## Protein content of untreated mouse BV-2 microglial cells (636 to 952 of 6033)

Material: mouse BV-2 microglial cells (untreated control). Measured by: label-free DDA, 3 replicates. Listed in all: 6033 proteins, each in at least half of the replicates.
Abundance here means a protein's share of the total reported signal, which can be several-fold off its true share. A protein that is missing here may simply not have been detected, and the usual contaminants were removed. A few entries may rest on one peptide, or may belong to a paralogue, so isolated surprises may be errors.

636. Ssr1, Translocon-associated protein subunit alpha | 0.026%
637. Cox6a1, Cytochrome c oxidase subunit 6A1, mitochondrial | 0.026%
638. Rbm3, RNA-binding protein 3 | 0.026%
639. Lap3, Cytosol aminopeptidase | 0.026%
640. Anxa1, Annexin A1 | 0.026%
641. Paics, Bifunctional phosphoribosylaminoimidazole carboxylase/phosphoribosylaminoimidazole succinocarboxamide synthetase | 0.026%
642. Map1lc3b, Microtubule-associated protein 1 light chain 3 beta | 0.026%
643. Prmt5, Protein arginine N-methyltransferase 5 | 0.026%
644. Nop58, Nucleolar protein 58 | 0.026%
645. Uqcrfs1, Cytochrome b-c1 complex subunit Rieske, mitochondrial | 0.026%
646. Ahnak2, AHNAK nucleoprotein 2 | 0.026%
647. Eloc, Elongin-C | 0.026%
648. Psmc3, 26S proteasome regulatory subunit 6A | 0.026%
649. Psmb2, Proteasome subunit beta type-2 | 0.026%
650. Cdc37, Hsp90 co-chaperone Cdc37 | 0.026%
651. Psmd13, 26S proteasome non-ATPase regulatory subunit 13 | 0.026%
652. Larp1, La-related protein 1 | 0.026%
653. Wars1, Tryptophan--tRNA ligase, cytoplasmic | 0.025%
654. Rangap1, Ran GTPase-activating protein 1 | 0.025%
655. Hcls1, Hematopoietic lineage cell-specific protein | 0.025%
656. Atp6v1c1, V-type proton ATPase subunit C 1 | 0.025%
657. S100a10, Protein S100-A10 | 0.025%
658. Atp6v1b2, V-type proton ATPase subunit B, brain isoform | 0.025%
659. Psmb1, Proteasome subunit beta type-1 | 0.025%
660. Tpp2, Tripeptidyl-peptidase 2 | 0.025%
661. Psmb5, Proteasome subunit beta type-5 | 0.025%
662. Ccar1, Cell division cycle and apoptosis regulator protein 1 | 0.025%
663. Snx3, Sorting nexin-3 | 0.025%
664. Cdc73, Parafibromin | 0.025%
665. Ppa1, Inorganic pyrophosphatase | 0.025%
666. Ufm1, Ubiquitin-fold modifier 1 | 0.025%
667. Clta, Clathrin light chain | 0.025%
668. Lman2, Vesicular integral-membrane protein VIP36 | 0.025%
669. Rrm1, Ribonucleoside-diphosphate reductase large subunit | 0.025%
670. Ptpa, Serine/threonine-protein phosphatase 2A activator | 0.025%
671. Wdr12, Ribosome biogenesis protein WDR12 | 0.025%
672. Cfdp1, Craniofacial development protein 1 | 0.025%
673. Ola1, Obg-like ATPase 1 | 0.025%
674. Tnpo1, Transportin-1 | 0.025%
675. Cox6b1, Cytochrome c oxidase subunit 6B1 | 0.025%
676. Sf3b3, Splicing factor 3B subunit 3 | 0.025%
677. Rcc1, Regulator of chromosome condensation | 0.025%
678. Asns, Asparagine synthetase [glutamine-hydrolyzing] | 0.024%
679. Ppp1cc, Serine/threonine-protein phosphatase PP1-gamma catalytic subunit | 0.024%
680. Sars1, Serine--tRNA ligase, cytoplasmic | 0.024%
681. Nsun2, RNA cytosine C(5)-methyltransferase NSUN2 | 0.024%
682. Hsd17b4, Peroxisomal multifunctional enzyme type 2 | 0.024%
683. Vps29, Vacuolar protein sorting-associated protein 29 | 0.024%
684. Ccndbp1, Cyclin-D1-binding protein 1 | 0.024%
685. Puf60, Poly(U)-binding-splicing factor PUF60 | 0.024%
686. Blmh, Bleomycin hydrolase | 0.024%
687. Eif6, Eukaryotic translation initiation factor 6 | 0.024%
688. Dync1h1, Cytoplasmic dynein 1 heavy chain 1 | 0.024%
689. Ralbp1, RalA-binding protein 1 | 0.024%
690. Mapre1, Microtubule-associated protein RP/EB family member 1 | 0.024%
691. Ddb1, DNA damage-binding protein 1 | 0.024%
692. Lars1, Leucine--tRNA ligase, cytoplasmic | 0.024%
693. Ptms, Parathymosin | 0.024%
694. Xpnpep1, X-prolyl aminopeptidase (Aminopeptidase P) 1, soluble, isoform CRA_b | 0.024%
695. Strap, Serine-threonine kinase receptor-associated protein | 0.024%
696. Grpel1, GrpE protein homolog 1, mitochondrial | 0.024%
697. Ctsb, Cathepsin B | 0.024%
698. Eif3h, Eukaryotic translation initiation factor 3 subunit H | 0.024%
699. Ampd2, AMP deaminase 2 | 0.024%
700. Acly, ATP-citrate synthase | 0.024%
701. H2ac21, Histone H2A type 2-B | 0.024%
702. Fermt3, Fermitin family homolog 3 | 0.024%
703. Snx5, Sorting nexin-5 | 0.024%
704. Atad3a, ATPase family AAA domain-containing protein 3A | 0.024%
705. Rbm8a, RNA-binding protein 8A | 0.024%
706. Fth1, Ferritin heavy chain | 0.023%
707. Atp5f1e, ATP synthase F(1) complex subunit epsilon, mitochondrial | 0.023%
708. Rps29, Small ribosomal subunit protein uS14 | 0.023%
709. Arpc2, Actin-related protein 2/3 complex subunit 2 | 0.023%
710. Ptges2, Prostaglandin E synthase 2 | 0.023%
711. Ubap2l, Ubiquitin-associated protein 2-like | 0.023%
712. Hdlbp, Vigilin | 0.023%
713. Twf2, Twinfilin-2 | 0.023%
714. Tcea1, Transcription elongation factor A protein 1 | 0.023%
715. Tubb6, Tubulin beta-6 chain | 0.023%
716. Ddx47, Probable ATP-dependent RNA helicase DDX47 | 0.023%
717. Litaf, Lipopolysaccharide-induced tumor necrosis factor-alpha factor homolog | 0.023%
718. Atp5f1d, ATP synthase F(1) complex subunit delta, mitochondrial | 0.023%
719. Dek, Protein DEK | 0.023%
720. Hars2, Histidine--tRNA ligase, mitochondrial | 0.023%
721. Atp5pb, ATP synthase peripheral stalk subunit b, mitochondrial | 0.023%
722. Iars1, Isoleucine--tRNA ligase, cytoplasmic | 0.023%
723. Gtpbp4, GTP-binding protein 4 | 0.023%
724. Prep, Prolyl endopeptidase | 0.023%
725. Hsph1, Heat shock protein 105 kDa | 0.023%
726. Idh3b, Isocitrate dehydrogenase | 0.022%
727. Aco1, Cytoplasmic aconitate hydratase | 0.022%
728. H2bc26/H2bu2, Histone H2B type 3-B | 0.022%
729. Immt, MICOS complex subunit Mic60 | 0.022%
730. Cad, Multifunctional protein CAD | 0.022%
731. Sfxn1, Sideroflexin-1 | 0.022%
732. Slc16a3, Monocarboxylate transporter 4 | 0.022%
733. Pgls, 6-phosphogluconolactonase | 0.022%
734. Ide, Insulin-degrading enzyme | 0.022%
735. Thrap3, Thyroid hormone receptor-associated protein 3 | 0.022%
736. Nifk, MKI67 FHA domain-interacting nucleolar phosphoprotein | 0.022%
737. Drg1, Developmentally-regulated GTP-binding protein 1 | 0.022%
738. Ipo7, Importin-7 | 0.022%
739. Dpysl2, Dihydropyrimidinase-related protein 2 | 0.022%
740. Tln1, Talin-1 | 0.022%
741. Ehd4, EH domain-containing protein 4 | 0.022%
742. Ganab, Neutral alpha-glucosidase AB | 0.022%
743. Psmc4, 26S proteasome regulatory subunit 6B | 0.022%
744. Mtap, S-methyl-5'-thioadenosine phosphorylase | 0.022%
745. Idh1, Isocitrate dehydrogenase [NADP] cytoplasmic | 0.022%
746. Dnmt1, DNA (cytosine-5)-methyltransferase 1 | 0.022%
747. Rbm39, RNA-binding protein 39 | 0.022%
748. Ezr, Ezrin | 0.022%
749. H2-K1, H-2 class I histocompatibility antigen, K-B alpha chain | 0.022%
750. Trp53, Cellular tumor antigen p53 | 0.022%
751. Uba2, SUMO-activating enzyme subunit 2 | 0.022%
752. Cox5a, Cytochrome c oxidase subunit 5A, mitochondrial | 0.022%
753. Rab14, Ras-related protein Rab-14 | 0.022%
754. Tmed2, Transmembrane emp24 domain-containing protein 2 | 0.022%
755. Sf3a1, Splicing factor 3A subunit 1 | 0.022%
756. Tmed9, Transmembrane emp24 domain-containing protein 9 | 0.022%
757. Tsn, Translin | 0.022%
758. Wdr43, WD repeat-containing protein 43 | 0.022%
759. Suclg2, Succinate--CoA ligase [GDP-forming] subunit beta, mitochondrial | 0.021%
760. Srsf6, Serine/arginine-rich splicing factor 6 | 0.021%
761. Serpinb6b, NK13 | 0.021%
762. Snrpa1, U2 small nuclear ribonucleoprotein A' | 0.021%
763. Dnttip2, Deoxynucleotidyltransferase terminal-interacting protein 2 | 0.021%
764. Cherp, Calcium homeostasis endoplasmic reticulum protein | 0.021%
765. Csde1, Cold shock domain-containing protein E1 | 0.021%
766. Txnrd1, Thioredoxin reductase 1, cytoplasmic | 0.021%
767. Iars2, Isoleucine--tRNA ligase, mitochondrial | 0.021%
768. Umps, Uridine 5'-monophosphate synthase | 0.021%
769. Mta2, Metastasis-associated protein MTA2 | 0.021%
770. Mcm4, DNA replication licensing factor MCM4 | 0.021%
771. Mtco2, Cytochrome c oxidase subunit 2 | 0.021%
772. Csnk2a1, Casein kinase II subunit alpha | 0.021%
773. Rad50, DNA repair protein RAD50 | 0.021%
774. Alyref, THO complex subunit 4 | 0.021%
775. Sub1, Activated RNA polymerase II transcriptional coactivator p15 | 0.021%
776. Sema4d, Semaphorin-4D | 0.021%
777. Capza1, Capping protein (Actin filament) muscle Z-line, alpha 1 | 0.021%
778. Prps1, Ribose-phosphate pyrophosphokinase 1 | 0.021%
779. Tomm70, Mitochondrial import receptor subunit TOM70 | 0.021%
780. Xrn2, 5'-3' exoribonuclease 2 | 0.021%
781. Psmd11, 26S proteasome non-ATPase regulatory subunit 11 | 0.021%
782. Capzb, Capping protein (Actin filament) muscle Z-line, beta, isoform CRA_a | 0.021%
783. Ftsj3, pre-rRNA 2'-O-ribose RNA methyltransferase FTSJ3 | 0.021%
784. Plin3, Perilipin-3 | 0.021%
785. Ino80b, INO80 complex subunit B | 0.021%
786. Atox1, Copper transport protein ATOX1 | 0.02%
787. Idh3g, Isocitrate dehydrogenase [NAD] subunit gamma 1, mitochondrial | 0.02%
788. Atxn2l, Ataxin-2-like protein | 0.02%
789. Pitpna, Phosphatidylinositol transfer protein alpha isoform | 0.02%
790. Sf1, Splicing factor 1 | 0.02%
791. Farsa, Phenylalanine--tRNA ligase alpha subunit | 0.02%
792. Dynll1, Dynein light chain 1, cytoplasmic | 0.02%
793. Clns1a, Chloride channel, nucleotide-sensitive, 1A | 0.02%
794. Mat2b, Methionine adenosyltransferase 2 subunit beta | 0.02%
795. Gls, Glutaminase kidney isoform, mitochondrial | 0.02%
796. Hnrnpul2, Heterogeneous nuclear ribonucleoprotein U-like protein 2 | 0.02%
797. Cyc1, Cytochrome c1, heme protein, mitochondrial | 0.02%
798. Glmp, Glycosylated lysosomal membrane protein | 0.02%
799. Dym, Dymeclin | 0.02%
800. Acsl4, Long-chain-fatty-acid--CoA ligase 4 | 0.02%
801. Pgm1, Phosphoglucomutase-1 | 0.02%
802. Lca5, Lebercilin | 0.02%
803. Psmd8, 26S proteasome non-ATPase regulatory subunit 8 | 0.02%
804. Psmd6, 26S proteasome non-ATPase regulatory subunit 6 | 0.02%
805. Rhoc, Rho-related GTP-binding protein RhoC | 0.02%
806. Cep20, Centrosomal protein 20 | 0.02%
807. Cep55, Centrosomal protein of 55 kDa | 0.02%
808. Ugp2, UTP--glucose-1-phosphate uridylyltransferase | 0.02%
809. Etfa, Electron transfer flavoprotein subunit alpha, mitochondrial | 0.02%
810. Sap18, Histone deacetylase complex subunit SAP18 | 0.02%
811. Mcm7, DNA replication licensing factor MCM7 | 0.02%
812. Usp5, Ubiquitin carboxyl-terminal hydrolase 5 | 0.02%
813. Sae1, SUMO-activating enzyme subunit 1 | 0.02%
814. Pdia4, Protein disulfide-isomerase A4 | 0.02%
815. Atp5pf, ATP synthase peripheral stalk subunit F6, mitochondrial | 0.02%
816. Rtcb, RNA-splicing ligase RtcB homolog | 0.02%
817. Hk2, Hexokinase-2 | 0.02%
818. Cpsf1, Cleavage and polyadenylation specificity factor subunit 1 | 0.02%
819. Bsg, Basigin | 0.02%
820. Acadl, Long-chain-specific acyl-CoA dehydrogenase, mitochondrial | 0.02%
821. Cnbp, CCHC-type zinc finger nucleic acid binding protein | 0.02%
822. Igsf8, Immunoglobulin superfamily member 8 | 0.02%
823. Chmp4b, Charged multivesicular body protein 4b | 0.02%
824. Gnai2, Guanine nucleotide-binding protein G(i) subunit alpha-2 | 0.02%
825. Tcof1, Treacle protein | 0.02%
826. Sord, Sorbitol dehydrogenase | 0.02%
827. Safb2, Scaffold attachment factor B2 | 0.02%
828. Mcm2, DNA replication licensing factor MCM2 | 0.02%
829. Sdhb, Succinate dehydrogenase [ubiquinone] iron-sulfur subunit, mitochondrial | 0.02%
830. Gar1, H/ACA ribonucleoprotein complex subunit 1 | 0.02%
831. Serf2, Small EDRK-rich factor 2 | 0.019%
832. Xpo1, Exportin-1 | 0.019%
833. Aldh9a1, 4-trimethylaminobutyraldehyde dehydrogenase | 0.019%
834. Lonp1, Lon protease homolog, mitochondrial | 0.019%
835. Dkc1, H/ACA ribonucleoprotein complex subunit DKC1 | 0.019%
836. Glod4, Glyoxalase domain-containing protein 4 | 0.019%
837. Mcm6, DNA replication licensing factor MCM6 | 0.019%
838. Ube2i, SUMO-conjugating enzyme UBC9 | 0.019%
839. Wdr1, WD repeat-containing protein 1 | 0.019%
840. Copa, Coatomer subunit alpha | 0.019%
841. Pafah1b1, Platelet-activating factor acetylhydrolase IB subunit beta | 0.019%
842. Snx2, Sorting nexin-2 | 0.019%
843. Tra2b, Transformer-2 protein homolog beta | 0.019%
844. Nat10, RNA cytidine acetyltransferase | 0.019%
845. Zfyve26, Zinc finger FYVE domain-containing protein 26 | 0.019%
846. Pdhx, Pyruvate dehydrogenase protein X component, mitochondrial | 0.019%
847. Rpl37a, Large ribosomal subunit protein eL43 | 0.019%
848. Bcap31, B-cell receptor-associated protein 31 | 0.019%
849. Cox17, Cytochrome c oxidase copper chaperone | 0.019%
850. Kpna2, Importin subunit alpha-1 | 0.019%
851. Hsd17b12, Very-long-chain 3-oxoacyl-CoA reductase | 0.019%
852. Rbm14, RNA-binding protein 14 | 0.019%
853. Samhd1, Deoxynucleoside triphosphate triphosphohydrolase SAMHD1 | 0.019%
854. Ddx39b, Spliceosome RNA helicase Ddx39b | 0.019%
855. Dnpep, Aspartyl aminopeptidase | 0.019%
856. Sf3a3, Splicing factor 3A subunit 3 | 0.019%
857. Rad23a, UV excision repair protein RAD23 homolog A | 0.019%
858. Tomm40, Mitochondrial import receptor subunit TOM40 homolog | 0.019%
859. Mars1, Methionine--tRNA ligase, cytoplasmic | 0.019%
860. Dhfr, Dihydrofolate reductase | 0.019%
861. Cand1, Cullin-associated NEDD8-dissociated protein 1 | 0.019%
862. Nop16, Nucleolar protein 16 | 0.019%
863. Chchd4, Mitochondrial intermembrane space import and assembly protein 40 | 0.019%
864. Atp5mk, ATP synthase F(0) complex subunit k, mitochondrial | 0.019%
865. Trpt1, tRNA 2'-phosphotransferase 1 | 0.019%
866. Slc1a5, Amino acid transporter | 0.019%
867. Acy1, Aminoacylase-1 | 0.019%
868. Sumo1, Small ubiquitin-related modifier 1 | 0.019%
869. Oxsr1, Serine/threonine-protein kinase OSR1 | 0.018%
870. Abcf1, ATP-binding cassette sub-family F member 1 | 0.018%
871. Nup133, Nuclear pore complex protein Nup133 | 0.018%
872. Nup43, Nucleoporin Nup43 | 0.018%
873. Pycr3, Pyrroline-5-carboxylate reductase 3 | 0.018%
874. Snrpb, Small nuclear ribonucleoprotein-associated protein B | 0.018%
875. Sumo2, Small ubiquitin-related modifier 2 | 0.018%
876. Prkag2, 5'-AMP-activated protein kinase subunit gamma-2 | 0.018%
877. Itga4, Alpha-4 integrin | 0.018%
878. Acadm, Medium-chain specific acyl-CoA dehydrogenase, mitochondrial | 0.018%
879. Aifm1, Apoptosis-inducing factor 1, mitochondrial | 0.018%
880. Tpm4, Tropomyosin alpha-4 chain | 0.018%
881. Denr, Density-regulated protein | 0.018%
882. Itgb1, Integrin beta-1 | 0.018%
883. Gm20425, Predicted gene 20425 | 0.018%
884. Actr1b, Beta-centractin | 0.018%
885. Phf2, Lysine-specific demethylase PHF2 | 0.018%
886. Parp1, Poly [ADP-ribose] polymerase | 0.018%
887. Vma21, Vacuolar ATPase assembly integral membrane protein Vma21 | 0.018%
888. Rnpep, Aminopeptidase B | 0.018%
889. Plcg2, 1-phosphatidylinositol 4,5-bisphosphate phosphodiesterase gamma-2 | 0.018%
890. Fabp3, Fatty acid-binding protein, heart | 0.018%
891. Tmem14c, Transmembrane protein 14C | 0.018%
892. Ptges3, Prostaglandin E synthase 3 | 0.018%
893. Ubr1, E3 ubiquitin-protein ligase UBR1 | 0.018%
894. Manf, Mesencephalic astrocyte-derived neurotrophic factor | 0.018%
895. Ddx6, Probable ATP-dependent RNA helicase DDX6 | 0.018%
896. Copb2, Coatomer subunit beta' | 0.018%
897. Rab3gap2, Rab3 GTPase-activating protein non-catalytic subunit | 0.018%
898. Uqcrc2, Cytochrome b-c1 complex subunit 2, mitochondrial | 0.018%
899. Farsb, Phenylalanine--tRNA ligase beta subunit | 0.018%
900. Prpf3, U4/U6 small nuclear ribonucleoprotein Prp3 | 0.018%
901. Psmd7, 26S proteasome non-ATPase regulatory subunit 7 | 0.018%
902. Snrnp200, U5 small nuclear ribonucleoprotein 200 kDa helicase | 0.018%
903. Lsp1, Lymphocyte-specific protein 1 | 0.018%
904. Igf2bp3, Insulin-like growth factor 2 mRNA-binding protein 3 | 0.018%
905. Nudt21, Cleavage and polyadenylation specificity factor subunit 5 | 0.018%
906. Rpusd1, RNA pseudouridylate synthase domain-containing protein 1 | 0.018%
907. Adk, Adenosine kinase | 0.018%
908. Ndufs1, NADH-ubiquinone oxidoreductase 75 kDa subunit, mitochondrial | 0.018%
909. Vapb, Vesicle-associated membrane protein-associated protein B | 0.018%
910. Pabpn1, Polyadenylate-binding protein 2 | 0.018%
911. Rnps1, RNA-binding protein with serine-rich domain 1 | 0.018%
912. Rrs1, Ribosome biogenesis regulatory protein homolog | 0.018%
913. Ogdh, 2-oxoglutarate dehydrogenase complex component E1 | 0.018%
914. Coro1c, Coronin-1C | 0.018%
915. Rps5, Small ribosomal subunit protein uS7 | 0.018%
916. Sqor, Sulfide:quinone oxidoreductase, mitochondrial | 0.018%
917. Tacc3, Transforming acidic coiled-coil-containing protein 3 | 0.018%
918. Tpd52l2, Tumor protein D54 | 0.018%
919. Npm3, Nucleoplasmin-3 | 0.018%
920. Arl6ip5, PRA1 family protein 3 | 0.018%
921. Supt16, Suppressor of Ty 16 | 0.018%
922. Atp2b1, Plasma membrane calcium-transporting ATPase 1 | 0.018%
923. Psmd12, 26S proteasome non-ATPase regulatory subunit 12 | 0.018%
924. Ubxn1, UBX domain-containing protein 1 | 0.018%
925. Psmb8, Proteasome subunit beta type-8 | 0.018%
926. Larp4, La-related protein 4 | 0.017%
927. Septin2, Septin-2 | 0.017%
928. Gstm1, Glutathione S-transferase Mu 1 | 0.017%
929. Hnrnph1, Heterogeneous nuclear ribonucleoprotein H | 0.017%
930. Hk3, Hexokinase-3 | 0.017%
931. Mrps12, Small ribosomal subunit protein uS12m | 0.017%
932. Plekho1, Pleckstrin homology domain-containing family O member 1 | 0.017%
933. Pdcd6ip, Programmed cell death 6-interacting protein | 0.017%
934. Acot13, Acyl-coenzyme A thioesterase 13 | 0.017%
935. Rnf213, E3 ubiquitin-protein ligase RNF213 | 0.017%
936. Copb1, Coatomer subunit beta | 0.017%
937. Fkbp2, Peptidyl-prolyl cis-trans isomerase FKBP2 | 0.017%
938. Scamp3, Secretory carrier-associated membrane protein 3 | 0.017%
939. Golga2, Golgin subfamily A member 2 | 0.017%
940. Stard8, StAR-related lipid transfer protein 8 | 0.017%
941. Pop1, Processing of 1, ribonuclease P/MRP family, (S. cerevisiae) | 0.017%
942. Wipf1, WAS/WASL-interacting protein family member 1 | 0.017%
943. Cluh, Clustered mitochondria protein homolog | 0.017%
944. Atp6v0d1, V-type proton ATPase subunit d 1 | 0.017%
945. Wdr77, Methylosome protein WDR77 | 0.017%
946. Slc25a12, Electrogenic aspartate/glutamate antiporter SLC25A12, mitochondrial | 0.017%
947. Nmt1, Glycylpeptide N-tetradecanoyltransferase 1 | 0.017%
948. Mrps31, Small ribosomal subunit protein mS31 | 0.017%
949. Smndc1, Survival of motor neuron-related-splicing factor 30 | 0.017%
950. Nudt5, ADP-sugar pyrophosphatase | 0.017%
951. Otub1, Ubiquitin thioesterase OTUB1 | 0.017%
952. Ftl1, Ferritin | 0.017%